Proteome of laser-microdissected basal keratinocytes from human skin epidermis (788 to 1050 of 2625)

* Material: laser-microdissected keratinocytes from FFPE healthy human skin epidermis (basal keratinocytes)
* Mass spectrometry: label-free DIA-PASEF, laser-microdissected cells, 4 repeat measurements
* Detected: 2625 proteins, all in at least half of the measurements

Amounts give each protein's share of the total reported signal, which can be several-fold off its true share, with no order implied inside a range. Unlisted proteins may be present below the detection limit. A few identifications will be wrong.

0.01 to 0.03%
* AAMDC, Mth938 domain-containing protein
* ABHD14B, Putative protein-lysine deacylase ABHD14B
* ACADM, Medium-chain specific acyl-CoA dehydrogenase, mitochondrial
* ACTL6A, Actin-like protein 6A
* AIP, AH receptor-interacting protein
* AKR1B1, Aldo-keto reductase family 1 member B1
* ALDH6A1, Methylmalonate-semialdehyde/malonate-semialdehyde dehydrogenase [acylating], mitochondrial
* ANK3, Ankyrin-3
* ANP32B, Acidic leucine-rich nuclear phosphoprotein 32 family member B
* ANP32E, Acidic leucine-rich nuclear phosphoprotein 32 family member E
* ANXA3, Annexin A3
* APEH, Acylamino-acid-releasing enzyme
* APMAP, Adipocyte plasma membrane-associated protein
* ARCN1, Coatomer subunit delta
* ARPC5L, Actin-related protein 2/3 complex subunit 5-like protein
* ATP2A2, Sarcoplasmic/endoplasmic reticulum calcium ATPase 2
* ATP2B4, Plasma membrane calcium-transporting ATPase 4
* ATP5MF, ATP synthase F(0) complex subunit f, mitochondrial
* ATP5PF, ATP synthase peripheral stalk subunit F6, mitochondrial
* ATP6V1B2, V-type proton ATPase subunit B, brain isoform
* BAG3, BAG family molecular chaperone regulator 3
* BAIAP2, BAR/IMD domain-containing adapter protein 2
* BDH2, Dehydrogenase/reductase SDR family member 6
* BGN, Biglycan
* BRIX1, Ribosome biogenesis protein BRX1 homolog
* BZW2, eIF5-mimic protein 1
* C11orf54, Ester hydrolase C11orf54
* C3, Complement C3
* CA2, Carbonic anhydrase 2
* CAD, Multifunctional protein CAD
* CANX, Calnexin
* CARHSP1, Calcium-regulated heat-stable protein 1
* CAVIN3, Caveolae-associated protein 3
* CCAR1, Cell division cycle and apoptosis regulator protein 1
* CCT6B, T-complex protein 1 subunit zeta-2
* CD1A, T-cell surface glycoprotein CD1a
* CDC37, Hsp90 co-chaperone Cdc37
* CDK1, Cyclin-dependent kinase 1
* CFD, Complement factor D
* CHTOP, Chromatin target of PRMT1 protein
* CNDP2, Cytosolic non-specific dipeptidase
* COASY, Bifunctional coenzyme A synthase
* COL4A6, Collagen alpha-6(IV) chain
* COPA, Coatomer subunit alpha
* COPS6, COP9 signalosome complex subunit 6
* CPSF6, Cleavage and polyadenylation specificity factor subunit 6
* CPSF7, Cleavage and polyadenylation specificity factor subunit 7
* CRK, Adapter molecule crk
* CRYBG1, Beta/gamma crystallin domain-containing protein 1
* CSNK2A1/CSNK2A3, Casein kinase II subunit alpha
* CYB5B, Cytochrome b5 type B
* CYCS, Cytochrome c
* DBT, Lipoamide acyltransferase component of branched-chain alpha-keto acid dehydrogenase complex, mitochondrial
* DDAH2, Putative hydrolase DDAH2
* DDX21, Nucleolar RNA helicase 2
* DDX23, Probable ATP-dependent RNA helicase DDX23
* DDX6, Probable ATP-dependent RNA helicase DDX6
* DGKA, Diacylglycerol kinase alpha
* DNAJC8, DnaJ homolog subfamily C member 8
* DNM1L, Dynamin-1-like protein
* DPYSL2, Dihydropyrimidinase-related protein 2
* DYNC1I2, Cytoplasmic dynein 1 intermediate chain 2
* ECHDC1, Ethylmalonyl-CoA decarboxylase
* EDF1, Endothelial differentiation-related factor 1
* EIF1AY/EIF1AX, Eukaryotic translation initiation factor 1A, Y-chromosomal
* EIF2B1, Translation initiation factor eIF2B subunit alpha
* EIF3D, Eukaryotic translation initiation factor 3 subunit D
* EIF3J, Eukaryotic translation initiation factor 3 subunit J
* EIF3K, Eukaryotic translation initiation factor 3 subunit K
* EIF4E, Eukaryotic translation initiation factor 4E
* EIF4G1, Eukaryotic translation initiation factor 4 gamma 1
* EMD, Emerin
* EML2, Echinoderm microtubule-associated protein-like 2
* EPHX2, Bifunctional epoxide hydrolase 2
* EPS8L2, Epidermal growth factor receptor kinase substrate 8-like protein 2
* ERAP1, Endoplasmic reticulum aminopeptidase 1
* ERP44, Endoplasmic reticulum resident protein 44
* FAH, Fumarylacetoacetase
* FAM98B, Protein FAM98B
* FBN1, Fibrillin-1
* FDXR, NADPH:adrenodoxin oxidoreductase, mitochondrial
* FKBP1A, Peptidyl-prolyl cis-trans isomerase FKBP1A
* FLG, Filaggrin
* FLII, Protein flightless-1 homolog
* FMC1/LUC7L2, Protein FMC1 homolog
* FXR1, RNA-binding protein FXR1
* GBE1, 1,4-alpha-glucan-branching enzyme
* GCN1, Stalled ribosome sensor GCN1
* GET3, ATPase GET3
* GMFB, Glia maturation factor beta
* GMPR2, GMP reductase 2
* GNAI1, Guanine nucleotide-binding protein G(i) subunit alpha-1
* GPS1, COP9 signalosome complex subunit 1
* GRB2, Growth factor receptor-bound protein 2
* GRHPR, Glyoxylate reductase/hydroxypyruvate reductase
* GSPT1, Eukaryotic peptide chain release factor GTP-binding subunit ERF3A
* HEBP1, Heme-binding protein 1
* HINT1, Adenosine 5'-monophosphoramidase HINT1
* HLA-B, HLA class I histocompatibility antigen, B alpha chain
* HNRNPA0, Heterogeneous nuclear ribonucleoprotein A0
* HPX, Hemopexin
* HSPB8, Heat shock protein beta-8
* IFI16, Gamma-interferon-inducible protein 16
* IL1RN, Interleukin-1 receptor antagonist protein
* IMMT, MICOS complex subunit MIC60
* KRT3, Keratin, type II cytoskeletal 3
* LAMP1, Lysosome-associated membrane glycoprotein 1
* LAMTOR1, Ragulator complex protein LAMTOR1
* LARS1, Leucine--tRNA ligase, cytoplasmic
* LEMD2, LEM domain-containing protein 2
* LONP1, Lon protease homolog, mitochondrial
* MAGOH/MAGOHB, Protein mago nashi homolog
* MAOA, Amine oxidase [flavin-containing] A
* MARS1, Methionine--tRNA ligase, cytoplasmic
* MAT2A, S-adenosylmethionine synthase isoform type-2
* MAT2B, Methionine adenosyltransferase 2 subunit beta
* MCCC2, Methylcrotonoyl-CoA carboxylase beta chain, mitochondrial
* MCM2, DNA replication licensing factor MCM2
* MCM4, DNA replication licensing factor MCM4
* MCM6, DNA replication licensing factor MCM6
* MOB1B/MOB1A, MOB kinase activator 1B
* MOGS, Mannosyl-oligosaccharide glucosidase
* MRE11, Double-strand break repair protein MRE11
* MRI1, Methylthioribose-1-phosphate isomerase
* MRTO4, mRNA turnover protein 4 homolog
* MTA2, Metastasis-associated protein MTA2
* MTCH2, Mitochondrial carrier homolog 2
* MVP, Major vault protein
* MYO1D, Unconventional myosin-Id
* MYO5A, Unconventional myosin-Va
* NACA, Nascent polypeptide-associated complex subunit alpha, muscle-specific form
* NCKAP1, Nck-associated protein 1
* NDUFB4, NADH dehydrogenase [ubiquinone] 1 beta subcomplex subunit 4
* NDUFS3, NADH dehydrogenase [ubiquinone] iron-sulfur protein 3, mitochondrial
* NDUFV1, NADH dehydrogenase [ubiquinone] flavoprotein 1, mitochondrial
* NFIB, Nuclear factor 1 B-type
* NFIC, Nuclear factor 1 C-type
* NME2, Nucleoside diphosphate kinase B
* NNT, NAD(P) transhydrogenase, mitochondrial
* NOLC1, Nucleolar and coiled-body phosphoprotein 1
* NOP58, Nucleolar protein 58
* NRAS, GTPase NRas
* NSUN2, RNA cytosine C(5)-methyltransferase NSUN2
* NUDT21, Cleavage and polyadenylation specificity factor subunit 5
* NUP107, Nuclear pore complex protein Nup107
* NUTF2, Nuclear transport factor 2
* OAT, Ornithine aminotransferase, mitochondrial
* OSTF1, Osteoclast-stimulating factor 1
* OXSR1, Serine/threonine-protein kinase OSR1
* PABPN1, Polyadenylate-binding protein 2
* PALMD, Palmdelphin
* PCYT1A, Choline-phosphate cytidylyltransferase A
* PDAP1, 28 kDa heat- and acid-stable phosphoprotein
* PDCD10, Programmed cell death protein 10
* PDCD6, Programmed cell death protein 6
* PDIA4, Protein disulfide-isomerase A4
* PDLIM2, PDZ and LIM domain protein 2
* PFKM, ATP-dependent 6-phosphofructokinase, muscle type
* PGD, 6-phosphogluconate dehydrogenase, decarboxylating
* PITHD1, PITH domain-containing protein 1
* PMVK, Phosphomevalonate kinase
* POF1B, Protein POF1B
* PPIH, Peptidyl-prolyl cis-trans isomerase H
* PPP1CC, Serine/threonine-protein phosphatase PP1-gamma catalytic subunit
* PRKAR2A, cAMP-dependent protein kinase type II-alpha regulatory subunit
* PRMT1, Protein arginine N-methyltransferase 1
* PRPS1, Ribose-phosphate pyrophosphokinase 1
* PRPSAP1, Phosphoribosyl pyrophosphate synthase-associated protein 1
* PSMA3, Proteasome subunit alpha type-3
* PSMA7, Proteasome subunit alpha type-7
* PSMC1, 26S proteasome regulatory subunit 4
* PSMD1, 26S proteasome non-ATPase regulatory subunit 1
* PSMD13, 26S proteasome non-ATPase regulatory subunit 13
* PSMD3, 26S proteasome non-ATPase regulatory subunit 3
* PSMD5, 26S proteasome non-ATPase regulatory subunit 5
* PSMD7, 26S proteasome non-ATPase regulatory subunit 7
* PSME2, Proteasome activator complex subunit 2
* PSPC1, Paraspeckle component 1
* PTGES3, Prostaglandin E synthase 3
* PTK2B, Protein-tyrosine kinase 2-beta
* PUF60, Poly(U)-binding-splicing factor PUF60
* PURA, Transcriptional activator protein Pur-alpha
* PYGL, Glycogen phosphorylase, liver form
* QARS1, Glutamine--tRNA ligase
* QDPR, Dihydropteridine reductase
* RAD23A, UV excision repair protein RAD23 homolog A
* RAD50, DNA repair protein RAD50
* RALA, Ras-related protein Ral-A
* RANGAP1, Ran GTPase-activating protein 1
* RBM8A, RNA-binding protein 8A
* RECQL, ATP-dependent DNA helicase Q1
* RHOA, Transforming protein RhoA
* RO60, RNA-binding protein RO60
* RPA2, Replication protein A 32 kDa subunit
* RPL36, Large ribosomal subunit protein eL36
* RPN2, Dolichyl-diphosphooligosaccharide--protein glycosyltransferase subunit 2
* RRAS, Ras-related protein R-Ras
* RRS1, Ribosome biogenesis regulatory protein homolog
* RWDD1, RWD domain-containing protein 1
* S100A16, Protein S100-A16
* SAFB, Scaffold attachment factor B1
* SART3, Spliceosome associated factor 3, U4/U6 recycling protein
* SCARB2, Lysosome membrane protein 2
* SEC13, Protein SEC13 homolog
* SEPTIN10, Septin-10
* SERPINA1, Alpha-1-antitrypsin
* SERPINB2, Plasminogen activator inhibitor 2
* SF1, Splicing factor 1
* SF3B2, Splicing factor 3B subunit 2
* SH3BGRL, Adapter SH3BGRL
* SLC25A12, Electrogenic aspartate/glutamate antiporter SLC25A12, mitochondrial
* SMARCA2, SWI/SNF-related matrix-associated actin-dependent regulator of chromatin subfamily A member 2
* SMC3, Structural maintenance of chromosomes protein 3
* SNRNP200, U5 small nuclear ribonucleoprotein 200 kDa helicase
* SNX12, Sorting nexin-12
* SNX3, Sorting nexin-3
* SOD1, Superoxide dismutase [Cu-Zn]
* SRM, Spermidine synthase
* SRRM2, Serine/arginine repetitive matrix protein 2
* SRSF5, Serine/arginine-rich splicing factor 5
* SRSF9, Serine/arginine-rich splicing factor 9
* SSR1, Translocon-associated protein subunit alpha
* STX4, Syntaxin-4
* SUCLA2, Succinate--CoA ligase [ADP-forming] subunit beta, mitochondrial
* SUN1, SUN domain-containing protein 1
* SUPT4H1, Transcription elongation factor SPT4
* SUPT5H, Transcription elongation factor SPT5
* SYNGR2, Synaptogyrin-2
* TAPBP, Tapasin
* TARS1, Threonine--tRNA ligase 1, cytoplasmic
* TCEA1, Transcription elongation factor A protein 1
* TCERG1, Transcription elongation regulator 1
* TECR, Very-long-chain enoyl-CoA reductase
* TES, Testin
* TFAM, Transcription factor A, mitochondrial
* TIA1, Cytotoxic granule associated RNA binding protein TIA1
* TMX4, Thioredoxin-related transmembrane protein 4
* TNXB, Tenascin-X
* TOM1L2, TOM1-like protein 2
* TPD52L2, Tumor protein D54
* TPR, Nucleoprotein TPR
* TRA2A, Transformer-2 protein homolog alpha
* TRA2B, Transformer-2 protein homolog beta
* TWF1, Twinfilin-1
* TXNDC12, Thioredoxin domain-containing protein 12
* UBA3, NEDD8-activating enzyme E1 catalytic subunit
* UBE2M, NEDD8-conjugating enzyme Ubc12
* UBQLN1, Ubiquilin-1
* UFL1, E3 UFM1-protein ligase 1
* UQCRB, Cytochrome b-c1 complex subunit 7
* USP14, Ubiquitin carboxyl-terminal hydrolase 14
* USP39, Ubiquitin carboxyl-terminal hydrolase 39
* USP7, Ubiquitin carboxyl-terminal hydrolase 7
* VAPA, Vesicle-associated membrane protein-associated protein A
* VARS1, Valine--tRNA ligase
* VASP, Vasodilator-stimulated phosphoprotein
* VPS36, Vacuolar protein-sorting-associated protein 36
* WBP2, WW domain-binding protein 2
* WDR82, WD repeat-containing protein 82
* XPO7, Exportin-7
* YWHAQ, 14-3-3 protein theta
* YY1, Transcriptional repressor protein YY1
* ZNF207, BUB3-interacting and GLEBS motif-containing protein ZNF207